## Human SGBS adipocytes after 8 days of 10 µM tetrachlorobisphenol S versus DMSO (1 to 225 of 903)

SGBS cells are a human preadipocyte strain that can be differentiated in culture into lipid-storing adipocytes. Tetrachlorobisphenol S (TCBPS) is a chlorinated analogue of bisphenol S, one of the halogenated bisphenols studied as possible metabolic disruptors. Differentiated adipocytes were exposed to 10 µM TCBPS or to the DMSO vehicle for 8 days, and their whole-cell proteomes were compared.

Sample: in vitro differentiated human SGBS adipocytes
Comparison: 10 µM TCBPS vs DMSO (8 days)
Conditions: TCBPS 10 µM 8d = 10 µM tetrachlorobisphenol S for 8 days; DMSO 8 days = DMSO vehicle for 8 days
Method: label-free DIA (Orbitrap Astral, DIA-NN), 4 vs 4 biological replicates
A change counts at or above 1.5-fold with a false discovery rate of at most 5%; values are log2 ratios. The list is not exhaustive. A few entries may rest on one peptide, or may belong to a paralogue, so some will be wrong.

Of 8190 proteins compared, 424 were higher and 479 lower in “TCBPS 10 µM 8d” than in “DMSO 8 days”.

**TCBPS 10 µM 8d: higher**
UCP1 (Mitochondrial brown fat uncoupling protein 1): +3.5; PCK1 (Phosphoenolpyruvate carboxykinase, cytosolic [GTP]): +2.9; IL1B (Interleukin-1 beta): +2.6; MMD (Monocyte to macrophage differentiation factor): +2.4; CD14 (Monocyte differentiation antigen CD14): +2.3; RAB19 (Ras-related protein Rab-19): +2.3; OASL (2'-5'-oligoadenylate synthase-like protein): +2.3; FCN1 (Ficolin-1): +2.3; ANGPTL4 (Angiopoietin-related protein 4): +2.3; PLIN5 (Perilipin-5): +2.2; KLHL31 (Kelch-like protein 31): +2.2; PDK4 ([Pyruvate dehydrogenase (acetyl-transferring)] kinase isozyme 4, mitochondrial): +2.0; LPL (Lipoprotein lipase): +1.9; RBM24 (RNA-binding protein 24): +1.9.
SV2A (Synaptic vesicle glycoprotein 2A): +1.9; KLHL25 (Kelch-like protein 25): +1.8; FCRLA (Fc receptor-like A): +1.8; STX11 (Syntaxin-11): +1.8; FAR2 (Fatty acyl-CoA reductase 2): +1.8; ADIPOQ (Adiponectin): +1.7; LIPG (Endothelial lipase): +1.7; OAS1 (2'-5'-oligoadenylate synthase 1): +1.7; BBOX1 (Gamma-butyrobetaine dioxygenase): +1.7; MGP (Matrix Gla protein): +1.6; THRSP (Thyroid hormone-inducible hepatic protein): +1.6; AKAP1 (A-kinase anchor protein 1, mitochondrial): +1.6; CHCHD10 (Coiled-coil-helix-coiled-coil-helix domain-containing protein 10, mitochondrial): +1.6; C19orf12 (Protein C19orf12): +1.6.
GSDMA (Gasdermin-A): +1.5; RAB38 (Ras-related protein Rab-38): +1.5; MYMX (Protein myomixer): +1.5; BSCL2 (Seipin): +1.5; RAB20 (Ras-related protein Rab-20): +1.5; APOL6 (Apolipoprotein L6): +1.5; AGMO (Alkylglycerol monooxygenase): +1.5; STON1 (Stonin-1): +1.4; PDZD2 (PDZ domain-containing protein 2): +1.4; NCALD (Neurocalcin-delta): +1.4; PALD1 (Paladin): +1.4; FGF1 (Fibroblast growth factor 1): +1.4; SLC66A1 (Lysosomal amino acid transporter 1 homolog): +1.4; ST3GAL4 (CMP-N-acetylneuraminate-beta-galactosamide-alpha-2,3-sialyltransferase 4): +1.4.
ABCG1 (ATP-binding cassette sub-family G member 1): +1.4; SLC27A3 (Long-chain fatty acid transport protein 3): +1.4; REEP6 (Receptor expression-enhancing protein 6): +1.4; NEDD9 (Enhancer of filamentation 1): +1.3; CABIN1 (Calcineurin-binding protein cabin-1): +1.3; NNAT (Neuronatin): +1.3; TBC1D1 (TBC1 domain family member 1): +1.3; QPCT (Glutaminyl-peptide cyclotransferase): +1.3; PLIN4 (Perilipin-4): +1.3; PLTP (Phospholipid transfer protein): +1.3; IRGQ (Immunity-related GTPase family Q protein): +1.3; TWSG1 (Twisted gastrulation protein homolog 1): +1.3; PKP2 (Plakophilin-2): +1.3; DMAC2 (Distal membrane-arm assembly complex protein 2): +1.3.
CDKN2C (Cyclin-dependent kinase 4 inhibitor C): +1.3; MT-ATP8 (ATP synthase F(0) complex subunit 8): +1.3; SYNGR2 (Synaptogyrin-2): +1.3; TIMM13 (Mitochondrial import inner membrane translocase subunit Tim13): +1.3; GAS2L2 (GAS2-like protein 2): +1.3; NXPH4 (Neurexophilin-4): +1.2; FGR (Tyrosine-protein kinase Fgr): +1.2; SCAMP5 (Secretory carrier-associated membrane protein 5): +1.2; HEBP2 (Heme-binding protein 2): +1.2; PECAM1 (Platelet endothelial cell adhesion molecule): +1.2; PPP1R1A (Protein phosphatase 1 regulatory subunit 1A): +1.2; TNFRSF21 (Tumor necrosis factor receptor superfamily member 21): +1.2; VMA22 (Vacuolar ATPase assembly protein VMA22): +1.2; KLHDC7A (Kelch domain-containing protein 7A): +1.2.
ERP29 (Endoplasmic reticulum resident protein 29): +1.2; ANGPTL8 (Angiopoietin-like protein 8): +1.2; ACO1 (Cytoplasmic aconitate hydratase): +1.2; HSPB8 (Heat shock protein beta-8): +1.2; NFU1 (NFU1 iron-sulfur cluster scaffold homolog, mitochondrial): +1.2; NDUFA2 (NADH dehydrogenase [ubiquinone] 1 alpha subcomplex subunit 2): +1.2; BHMT2 (S-methylmethionine--homocysteine S-methyltransferase BHMT2): +1.2; MYZAP (Myocardial zonula adherens protein): +1.2; PREX1 (Phosphatidylinositol 3,4,5-trisphosphate-dependent Rac exchanger 1 protein): +1.2; SLC35G1 (Solute carrier family 35 member G1): +1.2; PFKFB3 (6-phosphofructo-2-kinase/fructose-2,6-bisphosphatase 3): +1.2; C19orf25 (UPF0449 protein C19orf25): +1.2; UQCC5 (Ubiquinol-cytochrome c reductase complex assembly factor 5): +1.2; GLRX2 (Glutaredoxin-2, mitochondrial): +1.1.
TOMM7 (Mitochondrial import receptor subunit TOM7 homolog): +1.1; SLC25A33 (Solute carrier family 25 member 33): +1.1; ADIPOR2 (Adiponectin receptor protein 2): +1.1; FYB1 (FYN-binding protein 1): +1.1; SLC22A3 (Solute carrier family 22 member 3): +1.1; SGK2 (Serine/threonine-protein kinase Sgk2): +1.1; DESI1 (Desumoylating isopeptidase 1): +1.1; PDE1B (Dual specificity calcium/calmodulin-dependent 3',5'-cyclic nucleotide phosphodiesterase 1B): +1.1; MCRIP2 (MAPK regulated corepressor interacting protein 2): +1.1; GNG5 (Guanine nucleotide-binding protein G(I)/G(S)/G(O) subunit gamma-5): +1.1; GARRE1 (Granule associated Rac and RHOG effector protein 1): +1.1; SRCIN1 (SRC kinase signaling inhibitor 1): +1.1; HEPACAM (Hepatic and glial cell adhesion molecule): +1.1; ATP5MC3 (ATP synthase F(0) complex subunit C3, mitochondrial): +1.1.
CSTF2 (Cleavage stimulation factor subunit 2): +1.1; UQCRB (Cytochrome b-c1 complex subunit 7): +1.1.

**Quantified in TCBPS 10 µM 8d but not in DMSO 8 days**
HPGD (15-hydroxyprostaglandin dehydrogenase [NAD(+)]): 4/4 replicates; EDNRB (Endothelin receptor type B): 4/4 replicates; DR1 (Protein Dr1): 4/4 replicates; MGAT3 (Beta-1,4-mannosyl-glycoprotein 4-beta-N-acetylglucosaminyltransferase): 4/4 replicates.

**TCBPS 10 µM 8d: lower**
S100A10 (Protein S100-A10): -4.0; AHNAK (Neuroblast differentiation-associated protein AHNAK): -3.1; ATP1A2 (Sodium/potassium-transporting ATPase subunit alpha-2): -2.5; ANXA2 (Annexin A2): -2.5; PPL (Periplakin): -2.4; AHNAK2 (Protein AHNAK2): -2.0; CLCA2 (Calcium-activated chloride channel regulator 2): -1.9; RET (Proto-oncogene tyrosine-protein kinase receptor Ret): -1.9; DNAJB5 (DnaJ homolog subfamily B member 5): -1.8; TIMP4 (Metalloproteinase inhibitor 4): -1.8; ANXA4 (Annexin A4): -1.7; ISLR (Immunoglobulin superfamily containing leucine-rich repeat protein): -1.7; CLU (Clusterin): -1.7; SERPINA3 (Alpha-1-antichymotrypsin): -1.7; GSTA4 (Glutathione S-transferase A4): -1.7; ANXA6 (Annexin A6): -1.7; SLC39A13 (Zinc transporter ZIP13): -1.6; TUBA1A (Tubulin alpha-1A chain): -1.6; FAM210B (Protein FAM210B, mitochondrial): -1.6; FES (Tyrosine-protein kinase Fes/Fps): -1.6; FXYD1 (Phospholemman): -1.6; LURAP1L (Leucine rich adaptor protein 1-like): -1.5; CALU (Calumenin): -1.5; PDE3A (cGMP-inhibited 3',5'-cyclic phosphodiesterase 3A): -1.5; LAMB3 (Laminin subunit beta-3): -1.5; TPM1 (Tropomyosin alpha-1 chain): -1.5; UBE2E3 (Ubiquitin-conjugating enzyme E2 E3): -1.5.
C1RL (Complement C1r subcomponent-like protein): -1.5; EPS8L2 (Epidermal growth factor receptor kinase substrate 8-like protein 2): -1.4; MRC2 (C-type mannose receptor 2): -1.4; PLXND1 (Plexin-D1): -1.4; SH3RF3 (E3 ubiquitin-protein ligase SH3RF3): -1.4; KLC3 (Kinesin light chain 3): -1.4; LTBR (Tumor necrosis factor receptor superfamily member 3): -1.4; ZNF277 (Zinc finger protein 277): -1.4; SGCB (Beta-sarcoglycan): -1.4; C6orf120 (UPF0669 protein C6orf120): -1.4; RYBP (RING1 and YY1-binding protein): -1.4; MARCKS (Myristoylated alanine-rich C-kinase substrate): -1.4; BCL7B (B-cell CLL/lymphoma 7 protein family member B): -1.4; C5orf24 (UPF0461 protein C5orf24): -1.4; ACSL6 (Long-chain-fatty-acid--CoA ligase 6): -1.4; CYP4F22 (Ultra-long-chain fatty acid omega-hydroxylase): -1.3; ZBED1 (E3 SUMO-protein ligase ZBED1): -1.3; XPA (DNA repair protein complementing XP-A cells): -1.3; NID2 (Nidogen-2): -1.3; GLYAT (Glycine N-acyltransferase): -1.3; LGALS9 (Galectin-9): -1.3; MEAF6 (Chromatin modification-related protein MEAF6): -1.3; CLDN15 (Claudin-15): -1.3; TNFSF8 (Tumor necrosis factor ligand superfamily member 8): -1.3; UBL7 (Ubiquitin-like protein 7): -1.3; FBLN2 (Fibulin-2): -1.3; EPB41L1 (Band 4.1-like protein 1): -1.3.
RBBP4 (Histone-binding protein RBBP4): -1.3; CD44 (CD44 antigen): -1.3; SGCE (Epsilon-sarcoglycan): -1.3; FHOD1 (FH1/FH2 domain-containing protein 1): -1.3; NFASC (Neurofascin): -1.2; MXRA8 (Matrix remodeling-associated protein 8): -1.2; UQCC4 (Ubiquinol-cytochrome c reductase complex assembly factor 4): -1.2; TFPI (Tissue factor pathway inhibitor): -1.2; ANXA11 (Annexin A11): -1.2; SENP1 (Sentrin-specific protease 1): -1.2; SMAP (Small acidic protein): -1.2; TPM2 (Tropomyosin beta chain): -1.2; CAMKK1 (Calcium/calmodulin-dependent protein kinase kinase 1): -1.2; CRYAB (Alpha-crystallin B chain): -1.2; TRPM4 (Transient receptor potential cation channel subfamily M member 4): -1.2; MILR1 (Allergin-1): -1.2; HSPA12B (Heat shock 70 kDa protein 12B): -1.2; PKLR (Pyruvate kinase PKLR): -1.2; RHBDF2 (Inactive rhomboid protein 2): -1.2; CYGB (Cytoglobin): -1.2; SDC4 (Syndecan-4): -1.2; CNTNAP1 (Contactin-associated protein 1): -1.2; SERPINB7 (Serpin B7): -1.2; CYB561 (Transmembrane ascorbate-dependent reductase CYB561): -1.2; LSAMP (Limbic system-associated membrane protein): -1.2; GAP43 (Neuromodulin): -1.2; HIGD1A (HIG1 domain family member 1A, mitochondrial): -1.1.
LMBRD1 (Lysosomal cobalamin transport escort protein LMBD1): -1.1; VWA1 (von Willebrand factor A domain-containing protein 1): -1.1; NUAK1 (NUAK family SNF1-like kinase 1): -1.1; RAB11A (Ras-related protein Rab-11A): -1.1; EMP3 (Epithelial membrane protein 3): -1.1; RELL1 (RELT-like protein 1): -1.1; CYRIA (CYFIP-related Rac1 interactor A): -1.1; ALS2CL (ALS2 C-terminal-like protein): -1.1; PID1 (PTB-containing, cubilin and LRP1-interacting protein): -1.1; SH3PXD2B (SH3 and PX domain-containing protein 2B): -1.1; SYPL2 (Synaptophysin-like protein 2): -1.1; NEMP2 (Nuclear envelope integral membrane protein 2): -1.1; TNS2 (Tensin-2): -1.1; DYNLT3 (Dynein light chain Tctex-type 3): -1.1; ENPP1 (Ectonucleotide pyrophosphatase/phosphodiesterase family member 1): -1.1; CA4 (Carbonic anhydrase 4): -1.1; BMPER (BMP-binding endothelial regulator protein): -1.1; IFT25 (Intraflagellar transport protein 25 homolog): -1.1; SIPA1 (Signal-induced proliferation-associated protein 1): -1.1.

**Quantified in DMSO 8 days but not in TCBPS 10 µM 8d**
SGMS2 (Phosphatidylcholine:ceramide cholinephosphotransferase 2): 4/4 replicates; TMEM100 (Transmembrane protein 100): 4/4 replicates; NINJ1 (Ninjurin-1): 4/4 replicates; ZNF846 (Zinc finger protein 846): 4/4 replicates; TUFT1 (Tuftelin): 4/4 replicates; CYP2J2 (Cytochrome P450 2J2): 4/4 replicates; MMP8 (Neutrophil collagenase): 4/4 replicates; PCDH10 (Protocadherin-10): 4/4 replicates; KCNK3 (Potassium channel subfamily K member 3): 4/4 replicates; CORO6 (Coronin-6): 4/4 replicates; PLEKHG2 (Pleckstrin homology domain-containing family G member 2): 4/4 replicates; NUPR1 (Nuclear protein 1): 4/4 replicates; NKD2 (Protein naked cuticle homolog 2): 4/4 replicates; RARA (Retinoic acid receptor alpha): 4/4 replicates; GAS7 (Growth arrest-specific protein 7): 4/4 replicates; CCDC28B (Coiled-coil domain-containing protein 28B): 4/4 replicates; ERICH1 (Glutamate-rich protein 1): 4/4 replicates; GNB5 (Guanine nucleotide-binding protein subunit beta-5): 4/4 replicates; CENPC (Centromere protein C): 4/4 replicates; SP110 (Sp110 nuclear body protein): 4/4 replicates; TMEM200A (Transmembrane protein 200A): 4/4 replicates.

Many of the most increased proteins are classic targets of the nuclear receptor PPARγ in fat cells, including UCP1, PCK1, PDK4, ANGPTL4, PLIN5, LPL and adiponectin. This pattern points to activation of a PPARγ-driven thermogenic and lipid-handling programme, in line with reports that halogenated bisphenols can act as PPARγ ligands. Annexins A2, A4 and A6, S100A10 and AHNAK are among the proteins that fall. All SGBS cells derive from one donor, so the four replicates are repeat cultures of a single cell strain rather than different individuals.